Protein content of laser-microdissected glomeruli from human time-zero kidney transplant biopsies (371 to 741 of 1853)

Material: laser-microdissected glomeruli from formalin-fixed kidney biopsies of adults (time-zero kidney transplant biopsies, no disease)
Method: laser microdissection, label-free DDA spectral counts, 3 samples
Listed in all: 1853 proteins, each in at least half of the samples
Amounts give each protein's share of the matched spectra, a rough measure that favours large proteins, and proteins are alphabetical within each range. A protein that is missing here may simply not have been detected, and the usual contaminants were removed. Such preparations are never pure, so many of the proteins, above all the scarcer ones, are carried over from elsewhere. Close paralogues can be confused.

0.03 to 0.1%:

| gene name | protein id | protein name |
| --- | --- | --- |
| ABHD14B | Q96IU4 | Putative protein-lysine deacylase ABHD14B |
| ABLIM2 | Q6H8Q1 | Actin-binding LIM protein 2 |
| ACADVL | P49748 | Very long-chain specific acyl-CoA dehydrogenase, mitochondrial |
| ACAT1 | P24752 | Acetyl-CoA acetyltransferase, mitochondrial |
| ACLY | P53396 | ATP-citrate synthase |
| ACO1 | P21399 | Cytoplasmic aconitate hydratase |
| ACTB | P60709 | Actin, cytoplasmic 1 |
| ACTR1B | P42025 | Beta-centractin |
| ADD3 | Q9UEY8 | Gamma-adducin |
| ADH5 | P11766 | Alcohol dehydrogenase class-3 |
| AHCY | P23526 | Adenosylhomocysteinase |
| AIF1 | P55008 | Allograft inflammatory factor 1 |
| AIF1L | Q9BQI0 | Allograft inflammatory factor 1-like |
| AK1 | P00568 | Adenylate kinase isoenzyme 1 |
| AK3 | Q9UIJ7 | GTP:AMP phosphotransferase AK3, mitochondrial |
| AKAP12 | Q02952 | A-kinase anchor protein 12 |
| ALDH4A1 | P30038 | Delta-1-pyrroline-5-carboxylate dehydrogenase, mitochondrial |
| ALDH6A1 | Q02252 | Methylmalonate-semialdehyde/malonate-semialdehyde dehydrogenase [acylating], mitochondrial |
| ALDOC | P09972 | Fructose-bisphosphate aldolase C |
| ANGPTL6 | Q8NI99 | Angiopoietin-related protein 6 |
| ANXA11 | P50995 | Annexin A11 |
| AP2B1 | P63010 | AP-2 complex subunit beta |
| AP2M1 | Q96CW1 | AP-2 complex subunit mu |
| APCS | P02743 | Serum amyloid P-component |
| APOB | P04114 | Apolipoprotein B-100 |
| APPL1 | Q9UKG1 | DCC-interacting protein 13-alpha |
| ARF6 | P62330 | ADP-ribosylation factor 6 |
| ARHGAP1 | Q07960 | Rho GTPase-activating protein 1 |
| ARPC1A | Q92747 | Actin-related protein 2/3 complex subunit 1A |
| ARPC1B | O15143 | Actin-related protein 2/3 complex subunit 1B |
| ARPC4 | P59998 | Actin-related protein 2/3 complex subunit 4 |
| ATIC | P31939 | Bifunctional purine biosynthesis protein ATIC |
| ATP1B1 | P05026 | Sodium/potassium-transporting ATPase subunit beta-1 |
| ATP2B4 | P23634 | Plasma membrane calcium-transporting ATPase 4 |
| ATP5PO | P48047 | ATP synthase peripheral stalk subunit OSCP, mitochondrial |
| ATP6V1A | P38606 | V-type proton ATPase catalytic subunit A |
| AZGP1 | P25311 | Zinc-alpha-2-glycoprotein |
| BHMT | Q93088 | Betaine--homocysteine S-methyltransferase 1 |
| BLVRB | P30043 | Flavin reductase (NADPH) |
| C5 | P01031 | Complement C5 |
| CAPZA1 | P52907 | F-actin-capping protein subunit alpha-1 |
| CAST | P20810 | Calpastatin |
| CAVIN1 | Q6NZI2 | Caveolae-associated protein 1 |
| CAVIN2 | O95810 | Caveolae-associated protein 2 |
| CCT4 | P50991 | T-complex protein 1 subunit delta |
| CCT5 | P48643 | T-complex protein 1 subunit epsilon |
| CCT7 | Q99832 | T-complex protein 1 subunit eta |
| CCT8 | P50990 | T-complex protein 1 subunit theta |
| CDH13 | P55290 | Cadherin-13 |
| CFHR5 | Q9BXR6 | Complement factor H-related protein 5 |
| CGNL1 | Q0VF96 | Cingulin-like protein 1 |
| CLIC4 | Q9Y696 | Chloride intracellular channel protein 4 |
| CLTB | P09497 | Clathrin light chain B |
| CNN2 | Q99439 | Calponin-2 |
| COL12A1 | Q99715 | Collagen alpha-1(XII) chain |
| COL1A1 | P02452 | Collagen alpha-1(I) chain |
| COMT | P21964 | Catechol O-methyltransferase |
| COPA | P53621 | Coatomer subunit alpha |
| COPB2 | P35606 | Coatomer subunit beta' |
| COPG1 | Q9Y678 | Coatomer subunit gamma-1 |
| CORO2B | Q9UQ03 | Coronin-2B |
| COX6B1 | P14854 | Cytochrome c oxidase subunit 6B1 |
| CP | P00450 | Ceruloplasmin |
| CPNE3 | O75131 | Copine-3 |
| CRK | P46108 | Adapter molecule crk |
| CRYZ | Q08257 | Quinone oxidoreductase |
| CSRP2 | Q16527 | Cysteine and glycine-rich protein 2 |
| CSTB | P04080 | Cystatin-B |
| DAG1 | Q14118 | Dystroglycan 1 |
| DARS1 | P14868 | Aspartate--tRNA ligase, cytoplasmic |
| DBN1 | Q16643 | Drebrin |
| DCTN2 | Q13561 | Dynactin subunit 2 |
| DDB1 | Q16531 | DNA damage-binding protein 1 |
| DDX1 | Q92499 | ATP-dependent RNA helicase DDX1 |
| DDX5 | P17844 | Probable ATP-dependent RNA helicase DDX5 |
| DECR1 | Q16698 | 2,4-dienoyl-CoA reductase [(3E)-enoyl-CoA-producing], mitochondrial |
| DHX15 | O43143 | ATP-dependent RNA helicase DHX15 |
| DLD | P09622 | Dihydrolipoyl dehydrogenase, mitochondrial |
| DLST | P36957 | Dihydrolipoyllysine-residue succinyltransferase component of 2-oxoglutarate dehydrogenase complex, mitochondrial |
| DNPEP | Q9ULA0 | Aspartyl aminopeptidase |
| EEA1 | Q15075 | Early endosome antigen 1 |
| EFHD1 | Q9BUP0 | EF-hand domain-containing protein D1 |
| EFNB1 | P98172 | Ephrin-B1 |
| EHD1 | Q9H4M9 | EH domain-containing protein 1 |
| EHD4 | Q9H223 | EH domain-containing protein 4 |
| EIF3A | Q14152 | Eukaryotic translation initiation factor 3 subunit A |
| EIF4A1 | P60842 | Eukaryotic initiation factor 4A-I |
| EIF4B | P23588 | Eukaryotic translation initiation factor 4B |
| EIF4H | Q15056 | Eukaryotic translation initiation factor 4H |
| EIF5A | P63241 | Eukaryotic translation initiation factor 5A-1 |
| ELAVL1 | Q15717 | ELAV-like protein 1 |
| EMD | P50402 | Emerin |
| EML1 | O00423 | Echinoderm microtubule-associated protein-like 1 |
| EML2 | O95834 | Echinoderm microtubule-associated protein-like 2 |
| ENG | P17813 | Endoglin |
| EPB41L5 | Q9HCM4 | Band 4.1-like protein 5 |
| EPHX1 | P07099 | Epoxide hydrolase 1 |
| EPRS1 | P07814 | Bifunctional glutamate/proline--tRNA ligase |
| ERP44 | Q9BS26 | Endoplasmic reticulum resident protein 44 |
| ESD | P10768 | S-formylglutathione hydrolase |
| EXOC3L2 | Q2M3D2 | Exocyst complex component 3-like protein 2 |
| F9 | P00740 | Coagulation factor IX |
| FABP5 | Q01469 | Fatty acid-binding protein 5 |
| FAM120A | Q9NZB2 | Constitutive coactivator of PPAR-gamma-like protein 1 |
| FBP1 | P09467 | Fructose-1,6-bisphosphatase 1 |
| FGF1 | P05230 | Fibroblast growth factor 1 |
| FH | P07954 | Fumarate hydratase, mitochondrial |
| FHL1 | Q13642 | Four and a half LIM domains protein 1 |
| FIS1 | Q9Y3D6 | Mitochondrial fission 1 protein |
| FKBP1A | P62942 | Peptidyl-prolyl cis-trans isomerase FKBP1A |
| FLII | Q13045 | Protein flightless-1 homolog |
| FLOT1 | O75955 | Flotillin-1 |
| FLOT2 | Q14254 | Flotillin-2 |
| FTH1 | P02794 | Ferritin heavy chain |
| FUBP1 | Q96AE4 | Far upstream element-binding protein 1 |
| FUS | P35637 | RNA-binding protein FUS |
| GAS2 | O43903 | Growth arrest-specific protein 2 |
| GATM | P50440 | Glycine amidinotransferase, mitochondrial |
| GBE1 | Q04446 | 1,4-alpha-glucan-branching enzyme |
| GC | P02774 | Vitamin D-binding protein |
| GDI1 | P31150 | Rab GDP dissociation inhibitor alpha |
| GLG1 | Q92896 | Golgi apparatus protein 1 |
| GLO1 | Q04760 | Lactoylglutathione lyase |
| GNAS | P63092 | Guanine nucleotide-binding protein G(s) subunit alpha isoforms short |
| GNB2 | P62879 | Guanine nucleotide-binding protein G(I)/G(S)/G(T) subunit beta-2 |
| GOLIM4 | O00461 | Golgi integral membrane protein 4 |
| GPD1 | P21695 | Glycerol-3-phosphate dehydrogenase [NAD(+)], cytoplasmic |
| GSS | P48637 | Glutathione synthetase |
| GSTA1 | P08263 | Glutathione S-transferase A1 |
| H1-10 | Q92522 | Histone H1.10 |
| H1-5 | P16401 | Histone H1.5 |
| H2AC18 | Q6FI13 | Histone H2A type 2-A |
| H2AZ1 | P0C0S5 | Histone H2A.Z |
| HADHB | P55084 | Trifunctional enzyme subunit beta, mitochondrial |
| HBD | P02042 | Hemoglobin subunit delta |
| HDGF | P51858 | Hepatoma-derived growth factor |
| HDLBP | Q00341 | Vigilin |
| HINT1 | P49773 | Adenosine 5'-monophosphoramidase HINT1 |
| HLA-B | P01889 | HLA class I histocompatibility antigen, B alpha chain |
| HLA-DRA | P01903 | HLA class II histocompatibility antigen, DR alpha chain |
| HNRNPF | P52597 | Heterogeneous nuclear ribonucleoprotein F |
| HNRNPH1 | P31943 | Heterogeneous nuclear ribonucleoprotein H |
| HNRNPH3 | P31942 | Heterogeneous nuclear ribonucleoprotein H3 |
| HNRNPR | O43390 | Heterogeneous nuclear ribonucleoprotein R |
| HNRNPUL2 | Q1KMD3 | Heterogeneous nuclear ribonucleoprotein U-like protein 2 |
| HRG | P04196 | Histidine-rich glycoprotein |
| HSD17B10 | Q99714 | 3-hydroxyacyl-CoA dehydrogenase type-2 |
| HSD17B4 | P51659 | Peroxisomal multifunctional enzyme type 2 |
| HSPA2 | P54652 | Heat shock-related 70 kDa protein 2 |
| HSPA4 | P34932 | Heat shock 70 kDa protein 4 |
| HSPE1 | P61604 | 10 kDa heat shock protein, mitochondrial |
| ICAM1 | P05362 | Intercellular adhesion molecule 1 |
| IDH2 | P48735 | Isocitrate dehydrogenase [NADP], mitochondrial |
| IGLC2 | P0DOY2 | Immunoglobulin lambda constant 2 |
| ILF2 | Q12905 | Interleukin enhancer-binding factor 2 |
| IMMT | Q16891 | MICOS complex subunit MIC60 |
| ISYNA1 | Q9NPH2 | Inositol-3-phosphate synthase 1 |
| ITIH4 | Q14624 | Inter-alpha-trypsin inhibitor heavy chain H4 |
| KANK2 | Q63ZY3 | KN motif and ankyrin repeat domain-containing protein 2 |
| KANK3 | Q6NY19 | KN motif and ankyrin repeat domain-containing protein 3 |
| KCTD12 | Q96CX2 | BTB/POZ domain-containing protein KCTD12 |
| KHSRP | Q92945 | Far upstream element-binding protein 2 |
| KPNB1 | Q14974 | Importin subunit beta-1 |
| LDHB | P07195 | L-lactate dehydrogenase B chain |
| LEMD2 | Q8NC56 | LEM domain-containing protein 2 |
| LIMA1 | Q9UHB6 | LIM domain and actin-binding protein 1 |
| LIMS2 | Q7Z4I7 | LIM and senescent cell antigen-like-containing domain protein 2 |
| LRRC47 | Q8N1G4 | Leucine-rich repeat-containing protein 47 |
| MACROH2A1 | O75367 | Core histone macro-H2A.1 |
| MAPK3 | P27361 | Mitogen-activated protein kinase 3 |
| MAPRE1 | Q15691 | Microtubule-associated protein RP/EB family member 1 |
| MATR3 | P43243 | Matrin-3 |
| MDH1 | P40925 | Malate dehydrogenase, cytoplasmic |
| MMRN2 | Q9H8L6 | Multimerin-2 |
| MPO | P05164 | Myeloperoxidase |
| MPST | P25325 | 3-mercaptopyruvate sulfurtransferase |
| MTHFD1 | P11586 | C-1-tetrahydrofolate synthase, cytoplasmic |
| MYL9 | P24844 | Myosin regulatory light polypeptide 9 |
| MYO6 | Q9UM54 | Unconventional myosin-VI |
| NDRG1 | Q92597 | Protein NDRG1 |
| NME2 | P22392 | Nucleoside diphosphate kinase B |
| NONO | Q15233 | Non-POU domain-containing octamer-binding protein |
| NPEPPS | P55786 | Puromycin-sensitive aminopeptidase |
| NPM1 | P06748 | Nucleophosmin |
| NQO1 | P15559 | NAD(P)H dehydrogenase [quinone] 1 |
| NTN4 | Q9HB63 | Netrin-4 |
| NUCB1 | Q02818 | Nucleobindin-1 |
| OGDH | Q02218 | 2-oxoglutarate dehydrogenase complex component E1 |
| ORM1 | P02763 | Alpha-1-acid glycoprotein 1 |
| PA2G4 | Q9UQ80 | Proliferation-associated protein 2G4 |
| PAFAH1B1 | P43034 | Platelet-activating factor acetylhydrolase IB subunit beta |
| PALM2AKAP2 | Q9Y2D5 | PALM2-AKAP2 fusion protein |
| PALS1 | Q8N3R9 | Protein PALS1 |
| PAWR | Q96IZ0 | PRKC apoptosis WT1 regulator protein |
| PCMT1 | P22061 | Protein-L-isoaspartate(D-aspartate) O-methyltransferase |
| PDGFRB | P09619 | Platelet-derived growth factor receptor beta |
| PDHB | P11177 | Pyruvate dehydrogenase E1 component subunit beta, mitochondrial |
| PDIA4 | P13667 | Protein disulfide-isomerase A4 |
| PDIA6 | Q15084 | Protein disulfide-isomerase A6 |
| PEA15 | Q15121 | Astrocytic phosphoprotein PEA-15 |
| PEPD | P12955 | Xaa-Pro dipeptidase |
| PGLS | O95336 | 6-phosphogluconolactonase |
| PICALM | Q13492 | Phosphatidylinositol-binding clathrin assembly protein |
| PKP1 | Q13835 | Plakophilin-1 |
| PKP4 | Q99569 | Plakophilin-4 |
| PLG | P00747 | Plasminogen |
| PLIN3 | O60664 | Perilipin-3 |
| PML | P29590 | Protein PML |
| PPM1F | P49593 | Protein phosphatase 1F |
| PPP2CB | P62714 | Serine/threonine-protein phosphatase 2A catalytic subunit beta isoform |
| PRDX5 | P30044 | Peroxiredoxin-5, mitochondrial |
| PRKAR2A | P13861 | cAMP-dependent protein kinase type II-alpha regulatory subunit |
| PRKCA | P17252 | Protein kinase C alpha type |
| PRKCSH | P14314 | Glucosidase 2 subunit beta |
| PSAP | P07602 | Prosaposin |
| PSMA1 | P25786 | Proteasome subunit alpha type-1 |
| PSMA6 | P60900 | Proteasome subunit alpha type-6 |
| PSMA7 | O14818 | Proteasome subunit alpha type-7 |
| PSMC3 | P17980 | 26S proteasome regulatory subunit 6A |
| PSMC4 | P43686 | 26S proteasome regulatory subunit 6B |
| PSMC5 | P62195 | 26S proteasome regulatory subunit 8 |
| PSMD1 | Q99460 | 26S proteasome non-ATPase regulatory subunit 1 |
| PSMD2 | Q13200 | 26S proteasome non-ATPase regulatory subunit 2 |
| PSME1 | Q06323 | Proteasome activator complex subunit 1 |
| PTMA | P06454 | Prothymosin alpha |
| PTPN23 | Q9H3S7 | Tyrosine-protein phosphatase non-receptor type 23 |
| PTPRO | Q16827 | Receptor-type tyrosine-protein phosphatase O |
| PURA | Q00577 | Transcriptional activator protein Pur-alpha |
| PXN | P49023 | Paxillin |
| PYGB | P11216 | Glycogen phosphorylase, brain form |
| QDPR | P09417 | Dihydropteridine reductase |
| RAB11B | Q15907 | Ras-related protein Rab-11B |
| RAB14 | P61106 | Ras-related protein Rab-14 |
| RAB21 | Q9UL25 | Ras-related protein Rab-21 |
| RAB2A | P61019 | Ras-related protein Rab-2A |
| RAB5C | P51148 | Ras-related protein Rab-5C |
| RAB6A | P20340 | Ras-related protein Rab-6A |
| RAC1 | P63000 | Ras-related C3 botulinum toxin substrate 1 |
| RACK1 | P63244 | Small ribosomal subunit protein RACK1 |
| RAD23B | P54727 | UV excision repair protein RAD23 homolog B |
| RAI14 | Q9P0K7 | Ankycorbin |
| RALY | Q9UKM9 | RNA-binding protein Raly |
| RAN | P62826 | GTP-binding nuclear protein Ran |
| RBP4 | P02753 | Retinol-binding protein 4 |
| RIPOR1 | Q6ZS17 | Rho family-interacting cell polarization regulator 1 |
| RPL10 | P27635 | Large ribosomal subunit protein uL16 |
| RPL10A | P62906 | Large ribosomal subunit protein uL1 |
| RPL12 | P30050 | Large ribosomal subunit protein uL11 |
| RPL13 | P26373 | Large ribosomal subunit protein eL13 |
| RPL15 | P61313 | Large ribosomal subunit protein eL15 |
| RPL17 | P18621 | Large ribosomal subunit protein uL22 |
| RPL24 | P83731 | Large ribosomal subunit protein eL24 |
| RPL28 | P46779 | Large ribosomal subunit protein eL28 |
| RPL3 | P39023 | Large ribosomal subunit protein uL3 |
| RPL5 | P46777 | Large ribosomal subunit protein uL18 |
| RPL6 | Q02878 | Large ribosomal subunit protein eL6 |
| RPL7A | P62424 | Large ribosomal subunit protein eL8 |
| RPL8 | P62917 | Large ribosomal subunit protein uL2 |
| RPLP0 | P05388 | Large ribosomal subunit protein uL10 |
| RPS10 | P46783 | Small ribosomal subunit protein eS10 |
| RPS11 | P62280 | Small ribosomal subunit protein uS17 |
| RPS13 | P62277 | Small ribosomal subunit protein uS15 |
| RPS14 | P62263 | Small ribosomal subunit protein uS11 |
| RPS15A | P62244 | Small ribosomal subunit protein uS8 |
| RPS16 | P62249 | Small ribosomal subunit protein uS9 |
| RPS18 | P62269 | Small ribosomal subunit protein uS13 |
| RPS19 | P39019 | Small ribosomal subunit protein eS19 |
| RPS2 | P15880 | Small ribosomal subunit protein uS5 |
| RPS5 | P46782 | Small ribosomal subunit protein uS7 |
| RPS6 | P62753 | Small ribosomal subunit protein eS6 |
| RPS7 | P62081 | Small ribosomal subunit protein eS7 |
| RPS9 | P46781 | Small ribosomal subunit protein uS4 |
| RPSA | P08865 | Small ribosomal subunit protein uS2 |
| RTCB | Q9Y3I0 | RNA-splicing ligase RtcB homolog |
| RTN4 | Q9NQC3 | Reticulon-4 |
| S100A8 | P05109 | Protein S100-A8 |
| S100A9 | P06702 | Protein S100-A9 |
| SARS1 | P49591 | Serine--tRNA ligase, cytoplasmic |
| SCARB2 | Q14108 | Lysosome membrane protein 2 |
| SDHA | P31040 | Succinate dehydrogenase [ubiquinone] flavoprotein subunit, mitochondrial |
| SEC22B | O75396 | Vesicle-trafficking protein SEC22b |
| SEC31A | O94979 | Protein transport protein Sec31A |
| SERBP1 | Q8NC51 | SERPINE1 mRNA-binding protein 1 |
| SERPINB1 | P30740 | Leukocyte elastase inhibitor |
| SERPINB9 | P50453 | Serpin B9 |
| SERPINC1 | P01008 | Antithrombin-III |
| SERPINF1 | P36955 | Pigment epithelium-derived factor |
| SERPINH1 | P50454 | Serpin H1 |
| SH3BGRL | O75368 | Adapter SH3BGRL |
| SLC25A5 | P05141 | ADP/ATP translocase 2 |
| SLC44A2 | Q8IWA5 | Choline transporter-like protein 2 |
| SLC4A1 | P02730 | Band 3 anion transport protein |
| SLCO2A1 | Q92959 | Solute carrier organic anion transporter family member 2A1 |
| SLK | Q9H2G2 | STE20-like serine/threonine-protein kinase |
| SNTB2 | Q13425 | Beta-2-syntrophin |
| SNX12 | Q9UMY4 | Sorting nexin-12 |
| SNX3 | O60493 | Sorting nexin-3 |
| SOD1 | P00441 | Superoxide dismutase [Cu-Zn] |
| SORBS1 | Q9BX66 | Sorbin and SH3 domain-containing protein 1 |
| SPTB | P11277 | Spectrin beta chain, erythrocytic |
| SQOR | Q9Y6N5 | Sulfide:quinone oxidoreductase, mitochondrial |
| SRGAP2 | O75044 | SLIT-ROBO Rho GTPase-activating protein 2 |
| SRI | P30626 | Sorcin |
| SSB | P05455 | Lupus La protein |
| ST13P5 | Q8NFI4 | Putative protein FAM10A5 |
| STAT1 | P42224 | Signal transducer and activator of transcription 1-alpha/beta |
| STAT3 | P40763 | Signal transducer and activator of transcription 3 |
| STIP1 | P31948 | Stress-induced-phosphoprotein 1 |
| STOM | P27105 | Stomatin |
| STX7 | O15400 | Syntaxin-7 |
| SUN2 | Q9UH99 | SUN domain-containing protein 2 |
| SYNE1 | Q8NF91 | Nesprin-1 |
| SYNPO2 | Q9UMS6 | Synaptopodin-2 |
| TCP1 | P17987 | T-complex protein 1 subunit alpha |
| THSD7A | Q9UPZ6 | Thrombospondin type-1 domain-containing protein 7A |
| TKFC | Q3LXA3 | Triokinase/FMN cyclase |
| TMPO | P42167 | Lamina-associated polypeptide 2, isoforms beta/gamma |
| TPD52L2 | O43399 | Tumor protein D54 |
| TPM3 | P06753 | Tropomyosin alpha-3 chain |
| TPP1 | O14773 | Tripeptidyl-peptidase 1 |
| TRIM28 | Q13263 | Transcription intermediary factor 1-beta |
| TRIOBP | Q9H2D6 | TRIO and F-actin-binding protein |
| TRIP6 | Q15654 | Thyroid receptor-interacting protein 6 |
| TTR | P02766 | Transthyretin |
| TXN | P10599 | Thioredoxin |
| TXNDC5 | Q8NBS9 | Thioredoxin domain-containing protein 5 |
| TXNRD1 | Q16881 | Thioredoxin reductase 1, cytoplasmic |
| UQCRC1 | P31930 | Cytochrome b-c1 complex subunit 1, mitochondrial |
| UQCRC2 | P22695 | Cytochrome b-c1 complex subunit 2, mitochondrial |
| USO1 | O60763 | General vesicular transport factor p115 |
| USP5 | P45974 | Ubiquitin carboxyl-terminal hydrolase 5 |
| VARS1 | P26640 | Valine--tRNA ligase |
| VASP | P50552 | Vasodilator-stimulated phosphoprotein |
| VAT1 | Q99536 | Synaptic vesicle membrane protein VAT-1 homolog |
| VDAC2 | P45880 | Non-selective voltage-gated ion channel VDAC2 |
| WASL | O00401 | Actin nucleation-promoting factor WASL |
| YES1 | P07947 | Tyrosine-protein kinase Yes |
| YWHAG | P61981 | 14-3-3 protein gamma |
| YWHAH | Q04917 | 14-3-3 protein eta |
| YWHAQ | P27348 | 14-3-3 protein theta |

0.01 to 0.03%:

| gene | accession | description |
| --- | --- | --- |
| APEX1 | P27695 | DNA repair nuclease/redox regulator APEX1 |
| ARHGEF17 | Q96PE2 | Rho guanine nucleotide exchange factor 17 |
| ARPC3 | O15145 | Actin-related protein 2/3 complex subunit 3 |
| C11orf54 | Q9H0W9 | Ester hydrolase C11orf54 |
| C1orf198 | Q9H425 | Uncharacterized protein C1orf198 |
| CDC37 | Q16543 | Hsp90 co-chaperone Cdc37 |
| CFB | P00751 | Complement factor B |
| COL1A2 | P08123 | Collagen alpha-2(I) chain |
| CORO1C | Q9ULV4 | Coronin-1C |
| DDT | P30046 | D-dopachrome decarboxylase |
| ECH1 | Q13011 | Delta(3,5)-Delta(2,4)-dienoyl-CoA isomerase, mitochondrial |
| EHD2 | Q9NZN4 | EH domain-containing protein 2 |
| EIF3C | Q99613 | Eukaryotic translation initiation factor 3 subunit C |
| FHL3 | Q13643 | Four and a half LIM domains protein 3 |
| FNBP1L | Q5T0N5 | Formin-binding protein 1-like |
| FTL | P02792 | Ferritin light chain |
| GALK1 | P51570 | Galactokinase |
| GLOD4 | Q9HC38 | Glyoxalase domain-containing protein 4 |
| H1-0 | P07305 | Histone H1.0 |
| HAGH | Q16775 | Hydroxyacylglutathione hydrolase, mitochondrial |
| HSPA12B | Q96MM6 | Heat shock 70 kDa protein 12B |
| IGHG4 | P01861 | Immunoglobulin heavy constant gamma 4 |
| LANCL1 | O43813 | Glutathione S-transferase LANCL1 |
| NCKAP1 | Q9Y2A7 | Nck-associated protein 1 |
| NSFL1C | Q9UNZ2 | NSFL1 cofactor p47 |
| PGRMC1 | O00264 | Membrane-associated progesterone receptor component 1 |
| PRDX3 | P30048 | Thioredoxin-dependent peroxide reductase, mitochondrial |
| ROCK2 | O75116 | Rho-associated protein kinase 2 |
| STXBP1 | P61764 | Syntaxin-binding protein 1 |
| SUCLG2 | Q96I99 | Succinate--CoA ligase [GDP-forming] subunit beta, mitochondrial |
| VDAC1 | P21796 | Non-selective voltage-gated ion channel VDAC1 |